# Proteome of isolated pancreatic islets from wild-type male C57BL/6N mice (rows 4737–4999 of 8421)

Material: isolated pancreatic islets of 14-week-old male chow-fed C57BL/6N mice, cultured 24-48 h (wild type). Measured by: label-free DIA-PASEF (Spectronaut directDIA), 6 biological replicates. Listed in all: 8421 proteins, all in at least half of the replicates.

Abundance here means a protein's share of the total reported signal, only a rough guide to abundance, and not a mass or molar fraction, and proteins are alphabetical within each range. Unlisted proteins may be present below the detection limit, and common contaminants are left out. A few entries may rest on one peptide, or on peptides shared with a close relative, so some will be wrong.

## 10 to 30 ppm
Aladin (Aaas) [P58742]; Alanine--tRNA ligase, mitochondrial (Aars2) [Q14CH7]; BRCA1-A complex subunit Abraxas 1 (Abraxas1) [Q8BPZ8]; Long-chain-fatty-acid--CoA ligase 5 (Acsl5) [Q8JZR0]; Disintegrin and metalloproteinase domain-containing protein 10 (Adam10) [O35598]; Double-stranded RNA-specific adenosine deaminase (Adar) [Q99MU3]; Mitochondrial inner membrane m-AAA protease component AFG3L1 (Afg3l1) [Q920A7]; Aftiphilin (Aftph) [Q80WT5]; 1-acyl-sn-glycerol-3-phosphate acyltransferase delta (Agpat4) [Q8K4X7]; Jouberin (Ahi1) [Q8K3E5]; AFG2-interacting ribosome maturation factor (Airim) [Q499E6]; Protein AMBP (Ambp) [Q07456]; Amphoterin-induced protein 1 (Amigo1) [Q80ZD8]; Ankyrin repeat and IBR domain-containing protein 1 (Ankib1) [Q6ZPS6]; Arginine and glutamate-rich protein 1 (Arglu1) [Q3UL36]; Rho GTPase-activating protein 18 (Arhgap18) [Q8K0Q5].
Aryl hydrocarbon receptor nuclear translocator (Arnt) [P53762]; Tether containing UBX domain for GLUT4 (Aspscr1) [Q8VBT9]; Copper-transporting ATPase 1 (Atp7a) [Q64430]; ATP synthase mitochondrial F1 complex assembly factor 2 (Atpaf2) [Q91YY4]; Beta-1,3-galactosyltransferase 5 (B3galt5) [Q9JI67]; BH3-interacting domain death agonist (Bid) [P70444]; BolA-like protein 3 (Bola3) [Q8CEI1]; Bisphosphoglycerate mutase (Bpgm) [P15327]; Bromodomain-containing protein 7 (Brd7) [O88665]; Complement C1r-B subcomponent (C1rb/C1ra) [Q8CFG9]; Histone-arginine methyltransferase CARM1 (Carm1) [Q9WVG6]; Coiled-coil domain-containing protein 117 (Ccdc117) [Q6PB51]; Cyclin-T1 (Ccnt1) [Q9QWV9]; ADP-ribosyl cyclase/cyclic ADP-ribose hydrolase 1 (Cd38) [P56528]; Cyclin-dependent kinase 13 (Cdk13) [Q69ZA1]; Cyclin-dependent kinase 4 inhibitor C (Cdkn2c) [Q60772].
CUGBP Elav-like family member 2 (Celf2) [Q9Z0H4]; Centrosomal protein of 162 kDa (Cep162) [Q6ZQ06]; Chromodomain-helicase-DNA-binding protein 1-like (Chd1l) [Q9CXF7]; Chromatin accessibility complex protein 1 (Chrac1) [Q9JKP8]; Carbohydrate sulfotransferase 14 (Chst14) [Q80V53]; Probable cytosolic iron-sulfur protein assembly protein CIAO1 (Ciao1) [Q99KN2]; Cartilage intermediate layer protein 1 (Cilp) [Q66K08]; C-type lectin domain family 11 member A (Clec11a) [O88200]; CCR4-NOT transcription complex subunit 11 (Cnot11) [Q9CWN7]; CCR4-NOT transcription complex subunit 4 (Cnot4) [Q8BT14]; CCR4-NOT transcription complex subunit 6-like (Cnot6l) [Q8VEG6]; Cannabinoid receptor 2 (Cnr2) [P47936]; Coronin-1A (Coro1a) [O89053]; Serine/threonine-protein phosphatase CPPED1 (Cpped1) [Q8BFS6]; Cathepsin F (Ctsf) [Q9R013]; Death-associated protein kinase 3 (Dapk3) [O54784].
Aspartate--tRNA ligase, mitochondrial (Dars2) [Q8BIP0]; Neuronal migration protein doublecortin (Dcx) [O88809]; Epithelial discoidin domain-containing receptor 1 (Ddr1) [Q03146]; Protein DENND6A (Dennd6a) [Q8BH65]; Desmin (Des) [P31001]; Dehydrogenase/reductase SDR family member 11 (Dhrs11) [Q3U0B3]; Disks large-associated protein 4 (Dlgap4) [B1AZP2]; DnaJ homolog subfamily B member 14 (Dnajb14) [Q149L6]; DnaJ homolog subfamily C member 12 (Dnajc12) [Q9R022]; DnaJ homolog subfamily C member 24 (Dnajc24) [Q91ZF0]; Deoxynucleotidyltransferase terminal-interacting protein 2 (Dnttip2) [Q8R2M2]; Zinc finger protein DPF3 (Dpf3) [P58269]; EEF1A lysine methyltransferase 1 (Eef1akmt1) [Q9CY45]; Egl nine homolog 1 (Egln1) [Q91YE3]; Eukaryotic translation initiation factor 4E type 3 (Eif4e3) [Q9DBB5]; Zinc phosphodiesterase ELAC protein 2 (Elac2) [Q80Y81].
Ribosomal RNA small subunit methyltransferase NEP1 (Emg1) [O35130]; Echinoderm microtubule-associated protein-like 3 (Eml3) [Q8VC03]; E1A-binding protein p400 (Ep400) [Q8CHI8]; Band 4.1-like protein 5 (Epb41l5) [Q8BGS1]; Epsin-2 (Epn2) [Q8CHU3]; Epidermal growth factor receptor substrate 15 (Eps15) [P42567]; Electron transfer flavoprotein regulatory factor 1 (Etfrf1) [Q91V16]; Ethanolamine kinase 1 (Etnk1) [Q9D4V0]; Exosome complex component RRP4 (Exosc2) [Q8VBV3]; Pseudokinase FAM20A (Fam20a) [Q8CID3]; FERM, ARHGEF and pleckstrin domain-containing protein 2 (Farp2) [Q91VS8]; F-box/LRR-repeat protein 15 (Fbxl15) [Q91W61]; F-box/LRR-repeat protein 2 (Fbxl2) [Q8BH16]; Fibroblast growth factor receptor 1 (Fgfr1) [P16092]; Protein FRA10AC1 homolog (Fra10ac1) [Q8BP78]; FERM domain-containing protein 4B (Frmd4b) [Q920B0].
Fascin (Fscn1) [Q61553]; Galactose mutarotase (Galm) [Q8K157]; N-acetylgalactosaminyltransferase 7 (Galnt7) [Q80VA0]; Vitamin K-dependent gamma-carboxylase (Ggcx) [Q9QYC7]; mRNA export factor GLE1 (Gle1) [Q8R322]; Guanine nucleotide-binding protein G(I)/G(S)/G(O) subunit gamma-7 (Gng7) [Q61016]; GPN-loop GTPase 1 (Gpn1) [Q8VCE2]; Metabotropic glutamate receptor 1 (Grm1) [P97772]; General transcription factor IIE subunit 1 (Gtf2e1) [Q9D0D5]; H-2 class II histocompatibility antigen, A beta chain (H2-Ab1) [P14483]; Histone H2B type 2-E (H2bc21) [Q64524]; Histone deacetylase 2 (Hdac2) [P70288]; Hereditary hemochromatosis protein homolog (Hfe) [P70387]; Heparan-alpha-glucosaminide N-acetyltransferase (Hgsnat) [Q3UDW8]; Non-histone chromosomal protein HMG-14 (Hmgn1) [P18608]; Hepatocyte nuclear factor 1-alpha (Hnf1a) [P22361].
GTPase HRas (Hras) [Q61411]; Heparan-sulfate 6-O-sulfotransferase 1 (Hs6st1) [Q9QYK5]; Phosphatidylinositol 3,4,5-trisphosphate 5-phosphatase 2 (Inppl1) [Q6P549]; Influenza virus NS1A-binding protein homolog (Ivns1abp) [Q920Q8]; Junction-mediating and -regulatory protein (Jmy) [Q9QXM1]; Jupiter microtubule associated homolog 1 (Jpt1) [P97825]; Katanin p60 ATPase-containing subunit A-like 1 (Katnal1) [Q8K0T4]; Lysine-specific demethylase 2A (Kdm2a) [P59997]; Kinesin-like protein KIF1B (Kif1b) [Q60575]; Kinesin-associated protein 3 (Kifap3) [P70188]; KRR1 small subunit processome component homolog (Krr1) [Q8BGA5]; Protein KTI12 homolog (Kti12) [Q9D1R2]; Laminin subunit alpha-4 (Lama4) [P97927]; Inner nuclear membrane protein Man1 (Lemd3) [Q9WU40]; Legumain (Lgmn) [O89017]; Leukemia inhibitory factor receptor (Lifr) [P42703].
LIM domain-containing protein 1 (Limd1) [Q9QXD8]; Lysosomal acid lipase/cholesteryl ester hydrolase (Lipa) [Q9Z0M5]; Leucine-rich repeat-containing protein 20 (Lrrc20) [Q8CI70]; Leucine-rich repeat flightless-interacting protein 1 (Lrrfip1) [Q3UZ39]; Lysozyme C-2 (Lyz2) [P08905]; Membrane-associated guanylate kinase, WW and PDZ domain-containing protein 1 (Magi1) [Q6RHR9]; Mitogen-activated protein kinase kinase kinase 7 (Map3k7) [Q62073]; Microtubule-associated protein 9 (Map9) [Q3TRR0]; C-Jun-amino-terminal kinase-interacting protein 3 (Mapk8ip3) [Q9ESN9]; Methyl-CpG-binding domain protein 3 (Mbd3) [Q9Z2D8]; Metallo-beta-lactamase domain-containing protein 1 (Mblac1) [Q8BWY4]; DNA replication licensing factor MCM6 (Mcm6) [P97311]; Mediator of RNA polymerase II transcription subunit 1 (Med1) [Q925J9]; Mediator of RNA polymerase II transcription subunit 25 (Med25) [Q8VCB2]; Homeobox protein Meis2 (Meis2) [P97367]; N(6)-adenosine-methyltransferase catalytic subunit METTL3 (Mettl3) [Q8C3P7].
E3 ubiquitin-protein ligase MIB1 (Mib1) [Q80SY4]; MIF4G domain-containing protein (Mif4gd) [Q3UBZ5]; Ubiquitin carboxyl-terminal hydrolase MINDY-1 (Mindy1) [Q76LS9]; E3 ubiquitin-protein ligase makorin-2 (Mkrn2) [Q9ERV1]; Myeloid leukemia factor 2 (Mlf2) [Q99KX1]; Macrophage-expressed gene 1 protein (Mpeg1) [A1L314]; Large ribosomal subunit protein uL1m (Mrpl1) [Q99N96]; Large ribosomal subunit protein bL33m (Mrpl33) [Q9CQP0]; Small ribosomal subunit protein uS2m (Mrps2) [Q924T2]; Small ribosomal subunit protein mS27 (Mrps27) [Q8BK72]; Small ribosomal subunit protein mS34 (Mrps34) [Q9JIK9]; MSL complex subunit 3 (Msl3) [Q9WVG9]; Unconventional myosin-Ie (Myo1e) [E9Q634]; Mitotic-spindle organizing protein 2 (Mzt2) [Q9CQ25]; N-alpha-acetyltransferase 80 (Naa80) [Q9R123]; Next to BRCA1 gene 1 protein (Nbr1) [P97432].
Neurochondrin (Ncdn) [Q9Z0E0]; Nuclear receptor corepressor 1 (Ncor1) [Q60974]; Bifunctional heparan sulfate N-deacetylase/N-sulfotransferase 2 (Ndst2) [P52850]; Arginine-hydroxylase NDUFAF5, mitochondrial (Ndufaf5) [A2APY7]; Adaptin ear-binding coat-associated protein 2 (Necap2) [Q9D1J1]; Nuclear factor of activated T-cells, cytoplasmic 2 (Nfatc2) [Q60591]; MKI67 FHA domain-interacting nucleolar phosphoprotein (Nifk) [Q91VE6]; 60S ribosomal export protein NMD3 (Nmd3) [Q99L48]; Protein numb homolog (Numb) [Q9QZS3]; Oxysterol-binding protein-related protein 3 (Osbpl3) [Q9DBS9]; P2X purinoceptor 4 (P2rx4) [Q9JJX6]; ATPase PAAT (Paat) [Q9D2Q3]; Polyadenylate-binding protein-interacting protein 2 (Paip2) [Q9D6V8]; Paralemmin-1 (Palm) [Q9Z0P4]; Presenilin-associated rhomboid-like protein, mitochondrial (Parl) [Q5XJY4]; Protein mono-ADP-ribosyltransferase PARP14 (Parp14) [Q2EMV9].
Protein mono-ADP-ribosyltransferase PARP9 (Parp9) [Q8CAS9]; Beta-parvin (Parvb) [Q9ES46]; Protocadherin alpha-4 (Pcdha4/Pcdha7) [O88689]; Protein-L-isoaspartate O-methyltransferase domain-containing protein 2 (Pcmtd2) [Q8BHD8]; Platelet-derived growth factor subunit A (Pdgfa) [P20033]; PDZ and LIM domain protein 1 (Pdlim1) [O70400]; [Pyruvate dehydrogenase [acetyl-transferring]]-phosphatase 1, mitochondrial (Pdp1) [Q3UV70]; Peroxisome biogenesis factor 2 (Pex2) [P55098]; Peroxisomal targeting signal 1 receptor (Pex5) [O09012]; GPI-N-acetylgalactosamine transferase PGAP4 (Pgap4) [Q91YV9]; CDP-diacylglycerol--glycerol-3-phosphate 3-phosphatidyltransferase, mitochondrial (Pgs1) [Q8BHF7]; Phosphatase and actin regulator 4 (Phactr4) [Q501J7]; PHD finger protein 10 (Phf10) [Q9D8M7]; Phosphatidylserine decarboxylase proenzyme, mitochondrial (Pisd) [Q8BSF4]; E3 ubiquitin-protein ligase Praja-2 (Pja2) [Q80U04]; Pleckstrin (Plek) [Q9JHK5].
Polyisoprenoid diphosphate/phosphate phosphohydrolase PLPP6 (Plpp6) [Q9D4F2]; Phosphomevalonate kinase (Pmvk) [Q9D1G2]; Pancreatic lipase-related protein 2 (Pnliprp2) [P17892]; Pogo transposable element with ZNF domain (Pogz) [Q8BZH4]; DNA-directed RNA polymerase III subunit RPC6 (Polr3f) [Q921X6]; Protein phosphatase 1E (Ppm1e) [Q80TL0]; Serine/threonine-protein phosphatase 2B catalytic subunit beta isoform (Ppp3cb) [P48453]; Protein PRRC2B (Prrc2b) [Q7TPM1]; Polypyrimidine tract-binding protein 2 (Ptbp2) [Q91Z31]; Phosphatidylserine synthase 1 (Ptdss1) [Q99LH2]; Tyrosine-protein phosphatase non-receptor type 2 (Ptpn2) [Q06180]; Tyrosine-protein phosphatase non-receptor type 9 (Ptpn9) [O35239]; Pituitary tumor-transforming gene 1 protein-interacting protein (Pttg1ip) [Q8R143]; Pseudouridylate synthase 1 homolog (Pus1) [Q9WU56]; Uncharacterized protein CXorf38 homolog (Q8C5K5); Ras-related protein Rab-9B (Rab9b) [Q8BHH2].
Ran-binding protein 10 (Ranbp10) [Q6VN19]; Rap guanine nucleotide exchange factor 2 (Rapgef2) [Q8CHG7]; RNA-binding protein 4B (Rbm4b) [Q8VE92]; Rieske domain-containing protein (Rfesd) [Q8K2P6]; RING finger protein 11 (Rnf11) [Q9QYK7]; RING finger protein 214 (Rnf214) [Q8BFU3]; Tyrosine-protein kinase transmembrane receptor ROR2 (Ror2) [Q9Z138]; Large ribosomal subunit protein uL30-like 1 (Rpl7l1) [Q9D8M4]; Active regulator of SIRT1 (Rps19bp1) [Q8C6B9]; Ras-related GTP-binding protein B (Rragb) [Q6NTA4]; SR-related and CTD-associated factor 8 (Scaf8) [Q6DID3]; Stromal cell-derived factor 2 (Sdf2) [Q9DCT5]; Succinate dehydrogenase assembly factor 1, mitochondrial (Sdhaf1) [Q3U276]; Selenoprotein N (Selenon) [D3Z2R5]; Sentrin-specific protease 3 (Senp3) [Q9EP97]; Probable helicase senataxin (Setx) [A2AKX3].
Single Ig IL-1-related receptor (Sigirr) [Q9JLZ8]; Sialin (Slc17a5) [Q8BN82]; Solute carrier family 2, facilitated glucose transporter member 1 (Slc2a1) [P17809]; Adenosine 3'-phospho 5'-phosphosulfate transporter 2 (Slc35b3) [Q922Q5]; Protein-lysine N-trimethyltransferase SMYD5 (Smyd5) [Q3TYX3]; Testican-3 (Spock3) [Q8BKV0]; Signal recognition particle 19 kDa protein (Srp19) [Q9D7A6]; Serine racemase (Srr) [Q9QZX7]; Protein SSXT (Ss18) [Q62280]; Protein phosphatase Slingshot homolog 3 (Ssh3) [Q8K330]; StAR-related lipid transfer protein 7, mitochondrial (Stard7) [Q8R1R3]; Supervillin (Svil) [Q8K4L3]; Syncollin (Sycn) [Q8VCK7]; Transgelin (Tagln) [P37804]; TBC1 domain family member 13 (Tbc1d13) [Q8R3D1]; Transcription elongation factor A protein-like 9 (Tceal9) [Q9DD24].
Tudor and KH domain-containing protein (Tdrkh) [Q80VL1]; Terminal nucleotidyltransferase 5C (Tent5c) [Q5SSF7]; Testis-expressed protein 10 (Tex10) [Q3URQ0]; Transcription factor E3 (Tfe3) [Q64092]; Protein timeless homolog (Timeless) [Q9R1X4]; Thymidine kinase 2, mitochondrial (Tk2) [Q9R088]; Transducin-like enhancer protein 3 (Tle3) [Q08122]; Talin-2 (Tln2) [Q71LX4]; Delta(14)-sterol reductase TM7SF2 (Tm7sf2) [Q71KT5]; Transmembrane protein 107 (Tmem107) [Q9CPV0]; BOS complex subunit TMEM147 (Tmem147) [Q9CQG6]; Transmembrane protein 242 (Tmem242) [Q8VCR3]; Transmembrane protein 94 (Tmem94) [Q7TSH8]; Trafficking protein particle complex subunit 10 (Trappc10) [Q3TLI0]; Trafficking protein particle complex subunit 11 (Trappc11) [B2RXC1]; Triple functional domain protein (Trio) [Q0KL02].
Pseudouridylate synthase TRUB1 (Trub1) [Q8C0D0]; TSC22 domain family protein 4 (Tsc22d4) [Q9EQN3]; tRNA-splicing endonuclease subunit Sen2 (Tsen2) [Q6P7W5]; Thiosulfate sulfurtransferase/rhodanese-like domain-containing protein 3 (Tstd3) [Q9D0B5]; Tetratricopeptide repeat protein 1 (Ttc1) [Q91Z38]; Tetratricopeptide repeat protein 7B (Ttc7b) [E9Q6P5]; Dolichyl-diphosphooligosaccharide--protein glycosyltransferase subunit TUSC3 (Tusc3) [Q8BTV1]; Gamma-taxilin (Txlng) [Q8BHN1]; UBX domain-containing protein 7 (Ubxn7) [Q6P5G6]; Regulator of nonsense transcripts 2 (Upf2) [A2AT37]; Ubiquitin carboxyl-terminal hydrolase 30 (Usp30) [Q3UN04]; Vacuolar ATPase assembly protein VMA12 (Vma12) [Q5SYH2]; WD repeat-containing protein 3 (Wdr3) [Q8BHB4]; WD repeat domain-containing protein 83 (Wdr83) [Q9DAJ4]; Protein YIPF2 (Yipf2) [Q99LP8]; 3'-5' RNA helicase YTHDC2 (Ythdc2) [B2RR83].
Zinc finger CCCH domain-containing protein 13 (Zc3h13) [E9Q784]; Zinc finger CCCH domain-containing protein 18 (Zc3h18) [Q0P678]; Palmitoyltransferase ZDHHC17 (Zdhhc17) [Q80TN5]; Abscission/NoCut checkpoint regulator (Zfyve19) [Q9DAZ9]; Zinc finger CCCH-type with G patch domain-containing protein (Zgpat) [Q8VDM1]; Zinc fingers and homeoboxes protein 2 (Zhx2) [Q8C0C0]; Zinc finger MYND domain-containing protein 11 (Zmynd11) [Q8R5C8].